Title: Inter-alpha-trypsin inhibitor heavy chain H1 (ITIH1), Macaca mulatta

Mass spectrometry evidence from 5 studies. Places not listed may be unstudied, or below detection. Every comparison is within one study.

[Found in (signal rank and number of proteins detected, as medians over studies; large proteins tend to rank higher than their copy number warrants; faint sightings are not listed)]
- cerebrospinal fluid	rank 180 of 750 (1 study)
- femoral vein	rank 480 of 3300 (1 study)
- femoral artery	rank 790 of 3500 (1 study)
- kidney	rank 1100 of 5900 (1 study)
- ovary	rank 980 of 4400 (1 study)
- aortic arch	rank 1100 of 4800 (1 study)
- carotid artery	rank 1300 of 4500 (1 study)
- skin of back	rank 1400 of 5300 (1 study)
- facial skin	rank 1200 of 3400 (1 study)
- uterus	rank 1600 of 4800 (1 study)
- seminal plasma	rank 990 of 1600 (1 study)
- stomach	rank 2000 of 6600 (1 study)
- lung	rank 2000 of 6200 (1 study)
- adrenal gland	rank 2200 of 7100 (1 study)
- liver	rank 2000 of 4900 (1 study)
- spleen	rank 2300 of 6400 (1 study)
- heart	rank 1700 of 3300 (1 study)
- cecum	rank 2400 of 6500 (1 study)
- thyroid gland	rank 2200 of 5000 (1 study)
- ileocecum	rank 2400 of 5300 (1 study)
- fallopian tube	rank 3100 of 6400 (1 study)
- pituitary gland	rank 3300 of 7200 (1 study)
- thymus	rank 3800 of 6800 (1 study)

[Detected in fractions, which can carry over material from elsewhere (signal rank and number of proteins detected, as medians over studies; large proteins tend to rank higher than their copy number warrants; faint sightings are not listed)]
- blood plasma, depleted of abundant proteins	rank 30 of 300 (1 study)
- amniotic fluid, depleted of abundant proteins	rank 140 of 1300 (1 study)

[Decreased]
- gestation day 110 vs day 85 [albumin-depleted amniotic fluid from pregnant rhesus macaques]: 1.6-fold (n=7)